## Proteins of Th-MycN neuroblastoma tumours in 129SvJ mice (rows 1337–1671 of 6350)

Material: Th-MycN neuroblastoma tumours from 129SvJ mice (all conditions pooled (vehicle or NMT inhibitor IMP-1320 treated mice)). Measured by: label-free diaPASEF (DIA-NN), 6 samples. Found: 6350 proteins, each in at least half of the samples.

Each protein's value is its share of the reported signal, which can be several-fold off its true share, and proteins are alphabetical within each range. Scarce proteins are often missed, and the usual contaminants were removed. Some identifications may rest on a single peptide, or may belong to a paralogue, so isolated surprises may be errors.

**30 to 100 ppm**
- Aacs
- Aasdhppt
- Acin1
- Acot13
- Adissp
- Agfg1
- Ahcyl1
- Akr1b7
- Akr1e2
- Akr7a2
- Aldh1l2
- Aldh4a1
- Aldh6a1
- Ampd3
- Ap2a1
- Apcs
- Apoc1
- App
- Arl2
- Arl8b
- Arpin
- Arsb
- Atad3a
- Atp2a2
- Atp5if1
- Atp6v1f
- Atp6v1h
- Atxn10
- Atxn2
- Azgp1
- Bcas2
- Bcat2
- Bckdhb
- Bcl7a
- Bin1
- Bphl
- Bpnt1
- Bsg
- Btf3l4
- Bud31
- Bzw1
- Bzw2
- C8a
- Cacna2d1
- Camk2b
- Cand1
- Capn2
- Ccdc43
- Cd63
- Cfi
- Ciao2a
- Cks1b
- Cmas
- Cmc1
- Cnot10
- Cntfr
- Coa7
- Col15a1
- Col1a1
- Colgalt1
- Copa
- Copg1
- Cops8
- Cox17
- Creb1
- Crip2
- Csnk2a1
- Csnk2b
- Cyb5r3
- Cyth2
- Dab2
- Dctn4
- Ddi2
- Ddx42
- Dek
- Denr
- Dera
- Dnajb6
- Dnajc7
- Dohh
- Dph1
- Dr1
- Dtd1
- Dus3l
- Dync1li2
- Eif1b
- Eif4a2
- Elp1
- Eml4
- Enah
- Epb41l3
- Eps15l1
- Evl
- Exosc8
- Exosc9
- Fahd1
- Fam162a
- Fam98b
- Fbl
- Fbn1
- Fcgr4
- Fen1
- Fn3krp
- Fth1
- Fto
- Fxr2
- Gaa
- Gamt
- Gatd1
- Gfpt1
- Gla
- Gmpr2
- Gnao1
- Gprin1
- Gpx4
- Grcc10
- Grhpr
- Grsf1
- Grwd1
- Gss
- Gtf2i
- Gtpbp4
- H2-Q10
- Hadha
- Hagh
- Hebp1
- Hibch
- Hk2
- Hk3
- Hmgn5
- Hnrnpll
- Hnrnpul1
- Homer3
- Hp1bp3
- Hspa4l
- Hspb1
- Hspbp1
- Iars2
- Igbp1
- Ighg/Ighg2a
- Ighg2b
- Il1rap
- Ilkap
- Iqgap1
- Irf2bp2
- Isg15
- Itih1
- Ivns1abp
- Kdm1a
- Kif1a
- Kif2a
- Kpna2
- Lamb1
- Lamc1
- Lamtor3
- Larp7
- Lin7c
- Lrpap1
- Lrpprc
- Lrrc59
- Mad2l1
- Man2b1
- Map1lc3b
- Map1s
- Mapk3
- Mcam
- Mcmbp
- Mcts1
- Mcts2
- Mesd
- Mettl26
- Mix23
- Mmut
- Mpi
- Mrpl21
- Mrpl40
- Msi2
- Mtatp8
- Mtrex
- Mup18/Mup6/Mup11/…
- Mvd
- Myl9
- Nagk
- Naxd
- Ndrg2
- Ndufa9
- Ndufb10
- Ndufb3
- Ndufb5
- Ndufs2
- Ndufs8
- Nefh
- Nemf
- Niban2
- Nid1
- Nle1
- Nob1
- Nop16
- Nova1
- Nras
- Nt5c3a
- Nt5c3b
- Ntmt1
- Nudcd1
- Nup214
- Nup37
- Nup50
- Nup62
- Nup85
- Oard1
- Oga
- Ogt
- Osgep
- P4ha1
- Paip1
- Palm
- Pcbp3
- Pcca
- Pdlim3
- Pdlim5
- Pdlim7
- Pgrmc1
- Phax
- Pitpnb
- Plbd2
- Pld4
- Pnpt1
- Poglut1
- Pola2
- Polr2a
- Polr2b
- Ppif
- Ppm1b
- Ppme1
- Ppp4c
- Ppp5c
- Pqbp1
- Prkar2b
- Prmt7
- Prpf8
- Prpsap1
- Psmb8
- Psmd5
- Pycr2
- Pygb
- Pym1
- Splicing factor C9orf78 homolog (Q3TQI7)
- Ester hydrolase C11orf54 homolog (Q91V76)
- QNG1
- Rab21
- Rab3d
- Ranbp2
- Rap1b
- Rbm12
- Rbm14
- Rnaseh2a
- Rnaseh2b
- Rnf40
- Rnps1
- Rpa2
- Rpl36a
- Rps26
- Rps29
- S100a4
- Sart3
- Sdcbp
- Sec61b
- Selenoh
- Sephs1
- Septin6
- Serpinf2
- Setd7
- Sf3b1
- Sfr1
- Shtn1
- Skic8
- Slc3a2
- Smap1
- Smc1a
- Smc2
- Smchd1
- Smndc1
- Smpdl3a
- Sms
- Smu1
- Snrpb
- Sparc
- Spin1
- Sptbn1
- Sri
- Srp14
- Srp9
- Srrm2
- Srsf10
- Srsf5
- Ssbp1
- Ssbp2
- Ssna1
- Ssu72
- Stk26
- Stub1
- Stxbp1
- Tax1bp3
- Tbcd
- Tfrc
- Tgm2
- Toe1
- Tpp1
- Tppp3
- Tra2a
- Trnt1
- Tsc22d1
- Tsr1
- Ttc1
- Twf1
- Txndc9
- U2af2
- Uap1
- Ubap2
- Ube2g1
- Ube2k
- Ubl4a
- Uck2
- Uso1
- Usp15
- Usp7
- Vrk1
- Vta1
- Vtn
- Vwa5a
- Wdr4
- Xrcc5
- Zbtb8os
- Znf428
- Zpr1